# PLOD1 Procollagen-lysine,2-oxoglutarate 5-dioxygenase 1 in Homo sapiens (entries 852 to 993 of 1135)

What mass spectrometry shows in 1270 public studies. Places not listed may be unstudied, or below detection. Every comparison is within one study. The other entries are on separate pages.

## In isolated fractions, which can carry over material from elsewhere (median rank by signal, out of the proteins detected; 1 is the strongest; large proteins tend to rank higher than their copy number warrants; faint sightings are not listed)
iPSC-derived astrocytes, extracellular vesicles; #1000 of 3600 (1 study)
retinal pigment epithelium, mitochondria-enriched fraction; #1100 of 4100 (1 study)
HEK293 cells, soluble fraction; #1100 of 4300 (1 study)
MDA-MB-231 cells, membranes; #1100 of 4300 (1 study)
HEK293F cells, cytoplasm; #1400 of 5700 (1 study)
SK-N-AS cells, plasma membrane; #1200 of 4400 (1 study)
IMR-5 cells, plasma membrane; #1300 of 4500 (1 study)
rhabdomyosarcoma cells, membranes; #1300 of 4500 (1 study)
Huh7 cells, nucleus; #1300 of 4200 (1 study)
NGP cells, plasma membrane; #1500 of 5500 (1 study)
K562 cells, NP-40-soluble fraction; #1500 of 5400 (1 study)
fibroblasts, cytosol; #1600 of 6100 (1 study)
fibroblasts, cytosol (Homo sapiens with Murine respirovirus); #1600 of 5900 (1 study)

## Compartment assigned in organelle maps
endoplasmic reticulum; Flp-In 293 cells, MRC-5 cells, fibroblasts, HFFF2 cells, U2OS cells, HEK293 cells, THP-1 cells, A549 cells

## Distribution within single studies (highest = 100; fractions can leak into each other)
central nervous system cancer cell lines 100, soft tissue cancer cell lines 98, thyroid cancer cells 85, kidney cancer cell lines 61, down to large intestine cancer cell lines 19
HBMEC/ciB cells crude membranes 100, hCMEC/D3 cells crude membranes 64, HBMEC/ciB cells plasma membrane 56, hCMEC/D3 cells plasma membrane 32
HCC1569 cells 100, BT-549 cells 92, HCC70 cells 40, HCC1937 cells 40, down to MCF7 cells 23
MDA-MB-157 cells 100, CAL-51 cells 65, HCC38 cells 56, HCC1143 cells 52, down to MCF7 cells 27
BT-549 cells 100, HCC2157 cells 53, HCC1937 cells 51, MDA-MB-231 cells 45, down to SUM185PE cells 32
hepatic stellate cells 100, liver sinusoidal endothelial cells 49, Kupffer cells 10, hepatocytes 4
foreskin fibroblasts 100, embryoid bodies 27, induced pluripotent stem cells 20
RKO cells 100, induced pluripotent stem cells 68, HT-29 cells 39
foreskin fibroblasts 100, embryoid bodies 46, embryonic stem cells 38
foreskin fibroblasts 100, embryoid bodies 35, embryonic stem cells 32
U-937 cells 100, MOLM-13 cells 82, HL-60 cells 81, Kasumi-1 cells 72, down to SD-1 cells 6
RPMI-7951 cells 100, SK-MEL-3 cells 38, G-361 cells 32, A375 cells 30, down to SK-MEL-1 cells 5
ALL-PO cells 100, 697 cells 98, Kasumi-10 cells 83, SEM cells 77, down to CCRF-CEM cells 25
KYSE-270 cells 100, SU.86.86 cells 35, TT cells 29, COR-L24 cells 6
foreskin fibroblasts 100, 2102Ep cells 38, embryonic stem cells 6
PNT2 cells membranes 100
HFE cells 100, MKN cells 52
iPSC-derived endothelial cells 100, HUVEC 55, induced pluripotent stem cells 8
SK-N-AS cells 100, CAL-33 cells 93, HEK293T cells 70, Jurkat cells 15
stromal vascular fraction 100, white adipose tissue 37, adipocytes 31
RPE1 cells 100, U2OS cells 94, HCT116 cells 68, HEK293T cells 39
SNU-387 cells 100, HuH-6 cells 71, SNU-182 cells 57, HepG2 cells 49, down to HuH-1 cells 10
LPS141 cells 100, NCI-H1975 cells 75, A431 cells 56, NCI-H2030 cells 45, down to Jurkat cells 3
cancer-associated fibroblasts culture medium 100, lung cancer cell lines culture medium 58, pancreatic cancer cell lines culture medium 48, colorectal cancer cell lines culture medium 36
MIA PaCa-2 cells 100, PANC-1 cells 48, AsPC-1 cells 36, SW1990 cells 36, down to Panc 10.05 cells 8
GAMG cells 100, HepG2 cells 43, K562 cells 41, U2OS cells 34, down to Jurkat cells 5
SNU-387 cells 100, Huh-6 cells 72, SNU-182 cells 57, HepG2 cells 49, down to HuH-1 cells 10
NCI-H1975 cells culture medium 100, NCI-H1437 cells culture medium 78, NCI-H23 cells culture medium 27
pancreatic stellate cells 100, PANC-1 and stellate cell co-culture 49, PANC-1 cells 38
IGROV1 cells 100, A2780 cells 97, KURAMOCHI cells 91, SK-OV-3 cells 53, down to CaOV3 cells 26
MOLM-16 cells 100, K562 cells 63, NOMO-1 cells 30
BT-549 cells 100, MCF10A cells 16, MDA-MB-231 cells 15
fractions of HEK293T cells: REEP5-positive ER membrane vesicles 100, microsomes 22, whole 11
fractions of HEK293T cells: SEC61b-positive ER membrane vesicles 100, microsomes 25, whole 12
fractions of MDA-MB-231 cells: motile vesicles 100, small extracellular vesicles 44, large extracellular vesicles 36, blebbisomes 35

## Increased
6 Gy irradiation (48 h) vs untreated, in PBRM1 knockout cells [human 1BR3-hTERT immortalized fibroblasts]: 1.7x (n=2)
EBV infection (2 days) vs uninfected [primary B cells isolated from human peripheral blood and cultured]: 3.4x (n=3)
EBV infection (4 days) vs uninfected [primary B cells isolated from human peripheral blood and cultured]: 4.1x (n=3)
EBV infection (7 days) vs uninfected [primary B cells isolated from human peripheral blood and cultured]: 4.7x (n=3)
EBV infection (14 days) vs uninfected [primary B cells isolated from human peripheral blood and cultured]: 6.2x (n=3)
EBV infection (28 days) vs uninfected [primary B cells isolated from human peripheral blood and cultured]: 5.7x (n=3)
ARDS vs healthy control [sorted CD14++CD16- classical blood monocytes of adults]: 6.5x (n=4)
active MSC-EV preparations vs platelet lysate EV control [extracellular vesicles from conditioned medium of human bone marrow mesenchymal stromal cells vs extracellular vesicles prepared from unconditioned platelet lysate-supplemented culture medium]: 16x (n=3)
triple-negative breast tumor vs matched adjacent non-tumor tissue [surgically resected breast tissue from patients with triple-negative breast cancer]: 3.1x (n=9)
BT-549 triple-negative breast cancer cells vs non-tumorigenic MCF-10A cells [human BT-549 breast cancer cells vs human MCF-10A breast epithelial cells]: 6.2x (n=9)
3D culture vs 2D culture [human C3A hepatocellular carcinoma cells]: 1.7x (n=3)
ancestral SARS-CoV-2 (7 days) vs not infected [human Calu-3 lung adenocarcinoma cells]: 1.3x (n=3)
alpha variant SARS-CoV-2 (7 days) vs not infected [human Calu-3 lung adenocarcinoma cells]: 1.4x (n=3)
development group (neonates and infants) vs children and adults [brain microvessels isolated from post-mortem human cortex]: 4.8x (n=10)
primary colorectal cancer tumour vs normal colon tissue [formalin-fixed paraffin-embedded tissue from colorectal cancer patients]: 2.6x (n=16)
colorectal cancer tumor vs adjacent normal tissue [colon tissue from colorectal cancer patients]: 1.8x (n=45)
differentiated cells vs stem cells [differentiated epithelial cells of human colon organoids grown in vitro vs stem cells of human colon organoids grown in vitro]: 1.5x (n=3)
colorectal cancer vs adenoma [colorectal carcinoma tissue vs colorectal adenoma tissue]: 2.6x (n=30)
L37AY40A mutant anastellin (30 µM, 24 h) vs untreated [conditioned basal media from primary human coronary artery smooth muscle cells]: 3.1x (n=3)
FBL knockdown vs scrambled control, 48 h [cultured human cells]: 1.3x (n=3)
FBL knockdown vs scrambled control, 96 h [cultured human cells]: 1.4x (n=3)
TXNIP knockout vs non-targeting control [serum-free conditioned medium (secretome) of human DLD1 colorectal cancer cells]: 1.4x (n=3)
doxycycline-induced EWSR1-FLI1 knockdown vs untreated [human EW-22 Ewing sarcoma cells with doxycycline-inducible EWSR1-FLI1 shRNA]: 1.6x (n=3)
neoplastic parenchyma vs histologically healthy acinar parenchyma [microdissected parenchymal regions of pancreas from pancreatic ductal adenocarcinoma patients]: 1.6x (n=9)
invasive carcinoma vs FOXJ1-negative epithelium [laser-microdissected epithelial cells from human fallopian tube lesions and high-grade serous carcinoma]: 2.1x (n=6)
differentiated glioma cells vs glioma stem-like cells [conditioned medium of patient-derived human glioblastoma cell lines MGG4, MGG6 and MGG8]: 4.9x (n=3)
NAA35 knockout vs wild type [human HAP1 cells]: 2.8x (n=4)
TGFB1 (10 ng/mL, 48 h) vs untreated [human HCCLM3 hepatocellular carcinoma cells]: 1.6x (n=3)
chronic heat stress 39 °C for 4 days vs 37 °C, wild type [human HEK293T cells]: 2.3x (n=3)
chronic heat stress 39 °C for 1 day vs 37 °C, Hsp90α knockout [human HEK293T cells]: 1.8x (n=3)
chronic heat stress 39 °C for 4 days vs 37 °C, Hsp90α knockout [human HEK293T cells]: 1.8x (n=3)
cysteine-free medium vs complete medium (24 h) [human HEK293T cells]: 1.6x (n=4)
MG132 vs DMSO in cysteine-free medium [human HEK293T cells]: 2.3x (n=4)
MLN4924 vs DMSO in cysteine-free medium [human HEK293T cells]: 2.3x (n=4)
14 days on 3D PDMS scaffolds vs day 0 [CD34-positive hematopoietic stem cells from mobilized peripheral blood of healthy donors, expanded in vitro]: 2x (n=4)
day 12 of hepatogenic differentiation vs day 0 undifferentiated [human induced pluripotent stem cells undergoing hepatogenic differentiation]: 4.3x (n=4)
vaccinia virus infection (18 h) vs mock [human HFFF-TERT fibroblasts, cell-surface glycoprotein enrichment]: 2.7x (n=2)
venetoclax-azacitidine resistant subline vs parental [human HL-60 acute myeloid leukemia cells]: 1.9x (n=4)
RSL3 vs vehicle (DMSO) [human HT-1080 fibrosarcoma cells]: 1.3x (n=3)
ionizing radiation-induced senescence vs proliferating cells [human hTERT RPE-1 retinal pigment epithelial cells]: 1.9x (n=4)
DMAG-17 (3 days) vs untreated [proliferative early-passage human IMR90 lung fibroblasts]: 1.6x (n=3)
induced hepatocytes vs iPSCs, both control [induced hepatocytes differentiated from human iPSCs in culture vs human induced pluripotent stem cells]: 3.3x (n=5)
day 2 vs day 0 of neuronal differentiation [H9 human embryonic stem cells differentiating into induced neurons by NGN2 induction]: 1.8x (n=2)
day 4 vs day 0 of neuronal differentiation [H9 human embryonic stem cells differentiating into induced neurons by NGN2 induction]: 1.5x (n=2)
day 6 vs day 0 of neuronal differentiation [H9 human embryonic stem cells differentiating into induced neurons by NGN2 induction]: 1.5x (n=2)
FAM134A/B/C, TEX264 and CCPG1 quintuple knockout vs wild type [day-12 induced neurons derived from human H9 embryonic stem cells]: 1.3x (n=3)
ATG12 knockout vs wild type [day-12 induced neurons derived from human H9 embryonic stem cells]: 1.5x (n=3)
ATG12 knockout vs wild type [human H9 embryonic stem cell-derived induced neurons at day 20 of differentiation]: 1.3x (n=4)
day 60 vs day 5 of maturation, cTnC D65A mutant [human iPSC-derived cardiomyocytes]: 4.9x (n=3)
iPSC-derived endothelial cells (day 21) vs undifferentiated iPSCs [human iPSC-derived endothelial cells vs human induced pluripotent stem cells]: 12x (n=3)
day 17 of differentiation vs day 0 [human induced pluripotent stem cells differentiated into keratinocytes in culture]: 3.4x (n=5)
day 3 of neuronal differentiation vs undifferentiated iPSCs [human KOLF2.1J iPSCs differentiated into neurons in culture]: 1.6x (n=5)
day 3 vs day 0 of doxycycline-induced NGN3 differentiation [human NGN3-inducible iPSC-derived neurons (NGN3m line) differentiated in culture]: 1.9x (n=3)
day 5 vs day 0 of doxycycline-induced NGN3 differentiation [human NGN3-inducible iPSC-derived neurons (NGN3m line) differentiated in culture]: 2.1x (n=3)
day 4 of differentiation vs day 0 iPSCs [human Ff-I01 iPSCs differentiated into hepatocyte-like cells in 2D culture]: 1.9x (n=2)
day 7 of differentiation vs day 0 iPSCs [human Ff-I01 iPSCs differentiated into hepatocyte-like cells in 2D culture]: 2.1x (n=3)
day 9 of differentiation vs day 0 iPSCs [human Ff-I01 iPSCs differentiated into hepatocyte-like cells in 2D culture]: 2.1x (n=3)
day 11 of differentiation vs day 0 iPSCs [human Ff-I01 iPSCs differentiated into hepatocyte-like cells in 2D culture]: 2.8x (n=3); this study has 3 more such comparisons
chronic BRAF-inhibitor resistant vs parental, both DMSO-treated [human K029A melanoma cells]: 1.8x (n=3)
CDS2 knockout vs control sgRNA [human K562 leukemia cells]: 1.7x (n=4)
hypoxia (1% O2, 48 h) vs normoxia at day 20 [iPSC-derived kidney organoids at day 20 of differentiation]: 1.6x (n=4)
hepatocellular carcinoma tumor vs adjacent non-tumor tissue [liver tissue from patients with hepatocellular carcinoma]: 3x (n=124)
hepatocellular carcinoma tumor vs matched adjacent non-tumor tissue [liver tissue of hepatocellular carcinoma patients]: 2.2x (n=8)
lymphocyte-rich hepatocellular carcinoma vs adjacent normal tissue [formalin-fixed paraffin-embedded liver tissue from patients with hepatocellular carcinoma]: 1.6x (n=13)
hepatocellular carcinoma tumor vs adjacent non-tumorous liver [immune cell-depleted cell pellets (tumor, hepatocyte and stromal cells) from liver tissue of patients with hepatocellular carcinoma]: 2.9x (n=29)
LNCaP prostate cancer cells vs benign RWPE-1 cells, both in MEM [human LNCaP prostate cancer cells vs human RWPE-1 benign prostate epithelial cells]: 1.8x (n=3)
lung tumor vs normal tumor-adjacent tissue [lung tissue of non-small cell lung cancer patients]: 2x (n=25)
squamous cell carcinoma vs adenocarcinoma [primary non-small cell lung tumours from patients]: 2.7x (n=24)
TGF-β1 (10 days) vs untreated [human MCF10A cells]: 2.3x (n=2)
co-culture with neural progenitor cells vs spheroids alone [human MCF-7 breast cancer cells FACS-sorted from 3D spheroids]: 1.4x (n=4)
palbociclib (7 days) vs DMSO, in serum-containing medium [human MDA-MB-231 breast cancer cells]: 1.7x (n=2)
palbociclib (7 days) vs DMSO, serum-free medium for the last 24 h [human MDA-MB-231 breast cancer cells]: 1.7x (n=3)
Melbourne Medium vs conventional DMEM, both in 2D culture [human MDA-MB-231 breast cancer cells]: 1.6x (n=4)
DOT1L inhibitor plus EZH2 inhibitor vs DMSO [human OCI-Ly18 diffuse large B cell lymphoma cells]: 1.5x (n=4)
3 nM carfilzomib (16 h) vs DMSO [human OPM2 multiple myeloma cells]: 1.4x (n=3)
PC3 prostate cancer cells vs benign RWPE-1 cells, both in MEM [human PC3 prostate cancer cells vs human RWPE-1 benign prostate epithelial cells]: 3.5x (n=3)
IL-1β priming vs unprimed [conditioned medium of placenta-derived mesenchymal stromal cells from human donors]: 1.6x (n=3)
fragile X syndrome vs control [neurons differentiated from human pluripotent stem cells]: 1.5x (n=4)
signet ring carcinoma cells vs non-cancerous epithelial cells [laser-microdissected cells from formalin-fixed prostate tissue of a patient with signet ring cell carcinoma]: 2x (n=3)
palbociclib 6 days vs 2 days [human RPE1 cells arrested in G1 with palbociclib]: 1.6x (n=3)
palbociclib alone (enlarged) vs palbociclib plus Torin1 for 6 days [human RPE1 cells arrested in G1 with palbociclib]: 1.5x (n=3)
3D culture vs 2D culture [human SK-HEP-1 hepatocellular carcinoma cells]: 1.5x (n=4)
7 days after wounding vs 1 day after wounding [full-thickness skin biopsies from leg wounds of healthy older adults]: 1.4x (n=14)
FB23-2 (8 µM, 24 h) vs DMSO [patient-derived SU-DIPGXIII diffuse midline glioma cells]: 3.5x (n=3)
hypoxia vs normoxia, both at pH 7.4 [human SW1222 colorectal cancer cells]: 2x (n=3)
hypoxia vs normoxia, both at pH 6.4 [human SW1222 colorectal cancer cells]: 2.2x (n=3)
PMA-differentiated M0 macrophages vs undifferentiated THP-1 monocytes [PMA-differentiated human THP-1 macrophages vs human THP-1 cells]: 4.2x (n=3)
GRASP55 knockout vs wild type [secreted proteins in culture medium of human WI-26 fibroblasts]: 1.8x (n=4)

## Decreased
CR-1-31-B (10 nM, 36 h) vs DMSO [BRAF-inhibitor-resistant human A375R melanoma cells selected with PLX4032]: 1.6x (n=4)
PR8 wild-type influenza A virus infection vs mock [human A549 cells]: 1.6x (n=6)
PR8 virus with NS1 F103/M106 infection vs mock [human A549 cells]: 1.6x (n=6)
RTCB knockout vs non-targeting control, both pre-treated with interferon alpha [human A549 lung adenocarcinoma cells pre-treated with interferon alpha]: quantified only in NTC control (n=4)
about 26 weeks vs about 20 weeks of gestation [albumin-depleted amniotic fluid from pregnant women]: 1.6x (n=7)